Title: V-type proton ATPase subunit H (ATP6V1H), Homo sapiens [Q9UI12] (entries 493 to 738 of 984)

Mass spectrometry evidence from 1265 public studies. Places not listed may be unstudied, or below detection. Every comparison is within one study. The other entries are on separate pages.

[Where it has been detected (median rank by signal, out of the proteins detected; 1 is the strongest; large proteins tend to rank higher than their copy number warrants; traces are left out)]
• prostate cancer cells | #2600 of 8400 (2 studies, 1800 to 3400)
• left ventricle | #2100 of 5600 (4 studies, 2100 to 3000)
• H1299 cells | #2400 of 7300 (3 studies, 2100 to 2500)
• olfactory mucosa | #1700 of 3300 (1 study)
• 1BR3-hTERT cells | #2500 of 7400 (1 study)
• LX-2 cells | #2500 of 7300 (2 studies, 2200 to 2700)
• AsPC-1 cells | #2100 of 5300 (2 studies, 2000 to 2200)
• OE19 cells | #1600 of 3200 (1 study)
• EGI-1 cells | #2200 of 5800 (1 study)
• aortic endothelial cells | #2300 of 6100 (2 studies, 1900 to 2600)
• colon cancer cells | #2300 of 6100 (1 study)
• BJ-5ta cells | #2300 of 6400 (1 study)
• LN-229 cells | #1500 of 2900 (1 study)
• C3A cells | #1700 of 3400 (1 study)
• blood platelets | #1600 of 3200 (3 studies, 1300 to 1900)
• HCC1937 cells | #1800 of 4100 (1 study)
• HMC3 cells | #2600 of 8100 (2 studies, 850 to 4300)
• nasal epithelium ALI culture (Homo sapiens with Severe acute respiratory syndrome coronavirus 2) | #1900 of 4300 (1 study)
• Huh7 xenograft tumor (Homo sapiens with Mus musculus) | #1900 of 4400 (1 study)
• A549 cells | #2300 of 6300 (26 studies, middle half 1700 to 2800)
• pluripotent stem cells | #2200 of 5600 (1 study)
• RPTEC/TERT1 cells | #1700 of 3300 (2 studies)
• bronchial epithelial cells | #1800 of 3700 (3 studies, 980 to 2300)
• 1321N1 cells | #3000 of 11000 (1 study)
• chronic lymphocytic leukemia cells | #1800 of 3800 (3 studies, 1500 to 3000)
• uterine fluid | #1400 of 2400 (1 study)
• Calu-3 cells (Homo sapiens with Severe acute respiratory syndrome coronavirus 2) | #2500 of 7400 (4 studies, 2200 to 2800)
• SCC13 cells | #1900 of 4400 (1 study)
• right atrium | #2100 of 5200 (2 studies, 1900 to 2300)
• right ventricle myocardium | #1500 of 2600 (1 study)
• adrenal medulla | #1400 of 2400 (1 study)
• SCaBER cells | #2200 of 5400 (1 study)
• HPNE cells | #2100 of 4900 (1 study)
• anterior lens capsule | #2200 of 5500 (1 study)
• Calu-3 cells | #2500 of 7400 (2 studies, 2200 to 2800)
• vertebra bone marrow | #2200 of 5400 (1 study)
• foreskin fibroblasts | #1600 of 3000 (3 studies, 1500 to 2000)
• NCI-H1975 cells | #2200 of 5500 (2 studies, 1900 to 2500)
• MKN cells | #1400 of 2200 (1 study)
• endometrium | #1900 of 4000 (1 study)
• embryonic stem cells | #2500 of 7100 (6 studies, 1400 to 3900)
• platelets | #1800 of 3500 (3 studies, 1400 to 2300)
• podocytes | #1500 of 2700 (2 studies, 1500 to 1600)
• tumor interstitial fluid | #1400 of 2200 (1 study)
• HepaRG cells | #1400 of 2300 (2 studies, 1200 to 1600)
• Kasumi-1 cells | #2000 of 4500 (3 studies, 1400 to 2300)
• EBC-1 cells | #2500 of 7100 (1 study)
• SeAx cells | #1800 of 3500 (1 study)
• HEL92.1.7 cells | #2300 of 5800 (1 study)
• soleus muscle | #1800 of 3600 (1 study)
• colorectal adenoma | #2200 of 5200 (2 studies)
• internal thoracic artery endothelial cells | #1700 of 3000 (1 study)
• hTERT-BJ-5ta fibroblasts | #1500 of 2300 (1 study)
• thrombus | #1500 of 2300 (1 study)
• SK-HEP-1 cells | #1800 of 3600 (1 study)
• adipocytes | #1700 of 3000 (1 study)
• MOLT-4 cells | #2300 of 5600 (2 studies, 1800 to 2700)
• epidermis | #1500 of 2300 (3 studies, 900 to 1500)
• SaOS-2 cells | #2600 of 7000 (1 study)
• tumor pericytes | #2300 of 5600 (1 study)
• metastatic pancreatic ductal adenocarcinoma tumor | #2600 of 7000 (1 study)
• A431 cells | #2700 of 7900 (3 studies, 2100 to 3400)
• iPSC-derived podocytes | #1800 of 3400 (1 study)
• MD55A3 cells | #2700 of 7700 (1 study)
• colon organoids | #2300 of 5400 (2 studies, 2100 to 2400)
• BxPC-3 cells | #1800 of 3400 (2 studies)
• SW480 cells | #2500 of 6700 (8 studies, middle half 1800 to 3200)
• colorectal tumor | #2000 of 4000 (5 studies, 1700 to 2500)
• tonsil | #2200 of 5000 (1 study)
• HT-29 cells | #2700 of 7500 (5 studies, 2000 to 4500)
• 143B cells | #2100 of 4500 (1 study)
• jejunal mucosa | #2500 of 6400 (1 study)
• Hs 766T cells | #1500 of 2400 (2 studies, 1300 to 1800)
• DU145 cells | #2500 of 6200 (2 studies, 2200 to 2700)
• 2102Ep cells | #1800 of 3200 (1 study)
• left atrial appendage | #1500 of 2200 (1 study)
• OV81.2 cells | #2700 of 7200 (1 study)
• UT-7 cells | #2400 of 5900 (1 study)
• OVCAR-3 cells | #2900 of 8700 (2 studies, 2300 to 3600)
• frontal lobe | #1700 of 3000 (1 study)
• OECM-1 cells | #2600 of 6700 (1 study)
• EA.hy926 cells | #2800 of 7900 (2 studies, 2000 to 3700)
• naive T cells | #2300 of 5400 (1 study)
• epithelium overlying fibroblastic foci | #1600 of 2500 (1 study)
• RKO cells | #2500 of 5900 (7 studies, 1000 to 2800)
• NCI-H838 cells | #1800 of 3100 (1 study)
• bronchoalveolar lavage fluid | #2200 of 4600 (1 study)
• NUGC cells | #1500 of 2200 (1 study)
• T cells | #2000 of 4000 (5 studies, 1100 to 2700)
• cartilage chondrocytes | #1800 of 3100 (1 study)
• Patu-T cells | #1700 of 2800 (1 study)
• brain microvascular endothelial cells | #2300 of 5100 (4 studies, 1800 to 2700)
• cardiac organoids | #2300 of 5200 (2 studies, 2200 to 2500)
• CD4+CCR6+ T cells | #2300 of 5000 (1 study)
• memory T cells | #2400 of 5500 (1 study)
• T2 cells | #2200 of 4700 (1 study)
• iPSC-derived cardiomyocyte differentiation culture | #2200 of 4400 (1 study)
• WI-38 cells | #1600 of 2500 (1 study)
• Huh7 cells (Homo sapiens with SARS coronavirus) | #2600 of 6500 (1 study)
• hematopoietic stem cells | #1900 of 3500 (1 study)
• iPSC-derived cardiomyocytes | #2500 of 6000 (5 studies, 1100 to 3200)
• honeycomb cyst airway | #2000 of 3500 (1 study)
• A375 cells | #2600 of 6000 (12 studies, middle half 2100 to 2700)
• regulatory T cells | #1800 of 3100 (1 study)
• pancreatic cancer cells | #2600 of 6300 (3 studies, 2500 to 2600)
• urothelial tumoroids | #2000 of 3800 (1 study)
• SW1710 cells | #1700 of 2500 (1 study)
• RS4;11 cells | #2500 of 5800 (1 study)
• cortical plate | #1700 of 2600 (1 study)
• HEL cells | #2500 of 5500 (1 study)
• CD8+ T cells | #1800 of 2900 (1 study)
• BEAS-2B cells | #2400 of 5200 (2 studies, 1600 to 3100)
• H441 cells | #2900 of 7700 (2 studies, 2700 to 3100)
• AGS cells | #2400 of 5300 (3 studies, 2000 to 2400)
• placental villi (Homo sapiens with Zika virus) | #1900 of 3200 (1 study)
• rectal cancer | #2100 of 4000 (1 study)
• myotubes | #2000 of 3700 (2 studies, 1600 to 2400)
• SGBS preadipocytes | #1700 of 2600 (1 study)
• thoracic aorta | #2800 of 6800 (1 study)
• MCF-7 cells | #2700 of 6500 (20 studies, middle half 2500 to 3000)
• CD8+ T cell clones | #1800 of 2800 (1 study)
• Panc-1 cells | #2700 of 6600 (5 studies, 2500 to 3000)
• HFF-1 cells (Homo sapiens with Monkeypox virus) | #1900 of 3000 (1 study)
• hepatocyte-like cells | #1900 of 3300 (1 study)
• OV231 cells | #2900 of 7200 (1 study)
• placental villi | #1900 of 3200 (1 study)
• subcutaneous adipose tissue | #2300 of 4800 (2 studies, 2100 to 2600)
• ileum | #2000 of 3500 (1 study)
• KMS-34 cells | #2300 of 4700 (1 study)
• H226 cells | #1900 of 3100 (1 study)
• DAOY cells | #2600 of 5900 (2 studies, 2100 to 3100)
• A549 cells (Homo sapiens with Severe acute respiratory syndrome coronavirus 2) | #2000 of 3600 (3 studies, 1600 to 3200)
• proximal tubular epithelial cells | #2700 of 6400 (1 study)
• AMO-1 cells | #2500 of 5300 (1 study)
• conventional CD4+ T cells | #1900 of 3000 (1 study)
• ChiPS4 cells | #2100 of 3900 (1 study)
• oral squamous cell carcinoma | #2300 of 4600 (1 study)
• SW480 and SW620 cells | #2100 of 3700 (1 study)
• LS174T cells | #2400 of 4700 (2 studies)
• colon mucosa | #2100 of 3700 (4 studies, 1800 to 2200)
• SD-1 cells | #2600 of 5700 (1 study)
• kidney organoids | #2100 of 3800 (2 studies, 2000 to 2300)
• A549-ACE2 cells (Homo sapiens with Severe acute respiratory syndrome-related coronavirus) | #2600 of 5700 (1 study)
• NCH82 cells | #1800 of 2600 (1 study)
• Huh-7 Lunet cells | #1800 of 2700 (1 study)
• colon submucosa/wall | #1900 of 3000 (1 study)
• SNU-423 cells | #2800 of 6600 (1 study)
• MDA-MB-231 cells | #2600 of 5600 (24 studies, middle half 2100 to 2900)
• adipose-derived stem cells | #1900 of 3100 (1 study)
• PLB-985 cells | #2700 of 5900 (1 study)
• SK-N-SH cells (Homo sapiens with Severe acute respiratory syndrome coronavirus 2) | #2400 of 4600 (1 study)
• IMR-32 cells | #2000 of 3200 (1 study)
• liver | #2400 of 4700 (19 studies, middle half 2100 to 2700)
• urothelial tumor cells | #2200 of 3700 (1 study)
• neural stem cell spheroids | #1800 of 2600 (1 study)
• T-ALL cells | #3100 of 7500 (1 study)
• CuFi-5 cells | #2200 of 3700 (1 study)
• KM12 cells | #2600 of 5500 (2 studies, 1900 to 3400)
• primary hepatocytes | #2600 of 5400 (2 studies, 2500 to 2800)
• RCC4 cells | #2800 of 6300 (1 study)
• SK-N-SH cells | #2100 of 3300 (1 study)
• SKOV3-IP1 cells | #2800 of 6300 (1 study)
• Expi293F cells | #2100 of 3400 (1 study)
• thymus | #2000 of 3100 (1 study)
• imBMEP-A cells | #2100 of 3500 (1 study)
• gastric cancer cell lines | #3100 of 7500 (1 study)
• HMy2.C1R cells | #3200 of 7700 (1 study)
• intracellular in epithelial cells (Pseudomonas aeruginosa with Homo sapiens) | #2300 of 4200 (1 study)
• C-28/I2 cells | #2200 of 3800 (1 study)
• HPB-ALL cells | #2100 of 3200 (1 study)
• SK-N-SH cells (Homo sapiens with Japanese encephalitis virus) | #2000 of 3200 (1 study)
• SNU-387 cells | #2900 of 6300 (2 studies, 2300 to 3400)
• ALL-SIL cells | #2100 of 3300 (1 study)
• SK-OV-3 cells | #2500 of 4800 (3 studies, 1900 to 3000)
• OE33 cells | #2500 of 4600 (2 studies, 1600 to 3300)
• HCT116 cells | #2800 of 5800 (27 studies, middle half 2300 to 3100)
• CD3+ T cells | #2000 of 3100 (1 study)
• SUP-T1 cells | #2000 of 3100 (1 study)
• hepatocyte spheroids | #2100 of 3400 (2 studies, 1900 to 2300)
• cytotrophoblast progenitor cells | #2000 of 2900 (1 study)
• DKFZ-BT66 cells | #2800 of 5700 (1 study)
• LP-1 cells | #3300 of 8100 (1 study)
• MOLT-16 cells | #2200 of 3400 (1 study)
• A549 cells (Homo sapiens with Influenza B virus) | #2700 of 5300 (1 study)
• patient-derived tumoroids | #3000 of 6600 (1 study)
• H4 neuroglioma cells | #2200 of 3500 (1 study)
• A431/CCKBR cells | #2200 of 3500 (1 study)
• OKF6/TERT1 cells | #2400 of 4100 (1 study)
• SK-N-SH cells (Homo sapiens with West Nile virus) | #2100 of 3200 (1 study)
• nasal mucosa | #2400 of 4000 (1 study)
• LNCaP AI cells | #3100 of 6700 (1 study)
• ERα-CALUX cells | #2600 of 4700 (1 study)
• HFFF-TERT fibroblasts (Homo sapiens with human cytomegalovirus) | #2900 of 5800 (1 study)
• MCF7-TR cells | #2100 of 3100 (1 study)
• PEER cells | #2200 of 3400 (1 study)
• LM2 cells | #3300 of 7400 (1 study)
• HSB-2 cells | #2200 of 3300 (1 study)
• temporal artery | #2500 of 4200 (1 study)
• induced regulatory T cells | #2300 of 3500 (1 study)
• SNU-C5 cells (Homo sapiens with Escherichia coli) | #3600 of 9100 (1 study)
• heart | #2500 of 4400 (2 studies, 2400 to 2700)
• OCI-AML3 cells | #2500 of 4300 (3 studies, 2400 to 2500)
• NCI-H929 cells | #3600 of 8500 (1 study)
• LM3 cells | #2800 of 5300 (1 study)
• cardiac microtissue | #2200 of 3300 (1 study)
• ACHN cells | #2300 of 3400 (1 study)
• meibomian gland carcinoma cells | #2400 of 3800 (1 study)
• IMR-90 cells | #3300 of 7500 (1 study)
• CCRF-CEM cells | #2300 of 3600 (1 study)
• A1847 cells | #2600 of 4400 (1 study)
• transplanted colon organoids | #2700 of 4700 (1 study)
• SW48 cells | #2300 of 3400 (1 study)
• JJN-3 cells | #3600 of 8400 (1 study)
• LOUCY cells | #2400 of 3600 (1 study)
• LGG275 astrocytoma cells | #2800 of 5300 (1 study)
• P12-ICHIKAWA cells | #2300 of 3300 (1 study)
• Ishikawa cells | #2900 of 5400 (2 studies, 1700 to 4000)
• aortic valve | #2400 of 3800 (1 study)
• NCI-H1650 cells | #2300 of 3300 (1 study)
• UM-UC-3 cells | #2900 of 5200 (1 study)
• activated CD4+ T cells | #2300 of 3400 (1 study)
• diffuse intrinsic pontine glioma cells | #2600 of 4100 (1 study)
• hepatocytes | #2600 of 4100 (5 studies, 1900 to 3600)
• Hep3B2.1-7 cells | #3300 of 6600 (1 study)
• IGROV1 cells | #2900 of 5200 (1 study)
• bladder cancer cell lines | #2800 of 4900 (1 study)
• HLE-B3 cells | #2800 of 4600 (1 study)
• RPMI-8226 cells | #3200 of 6200 (2 studies, 3100 to 3300)
• aortic smooth muscle cells | #3000 of 5300 (1 study)
• embryoid bodies | #3500 of 7200 (1 study)
• SNU-C5 cells | #3700 of 8000 (1 study)
• DKFZ-BT40 cells | #3100 of 5600 (1 study)
• occipital artery | #2700 of 4200 (1 study)
• AC16 cells (Homo sapiens with Severe acute respiratory syndrome coronavirus 2) | #2800 of 4400 (1 study)
• H460 cells | #3500 of 6500 (1 study)
• KCNR cells | #4000 of 8700 (1 study)
• Huh1 cells | #3300 of 5900 (2 studies, 2400 to 4200)
• ES-2 cells | #3000 of 4800 (1 study)
• choroid plexus organoids | #3500 of 6300 (1 study)
• MAST109 cells | #4100 of 8700 (1 study)
• RH36 cells | #2900 of 4300 (1 study)
• Mast97 cells | #4200 of 8700 (1 study)
• NCI-H292 cells | #3600 of 6000 (1 study)
• MFM223 and MDA-MB-231 cells | #3900 of 6900 (1 study)
• Capan-2 cells | #3300 of 4900 (1 study)
• HPAF-II cells | #3300 of 4900 (1 study)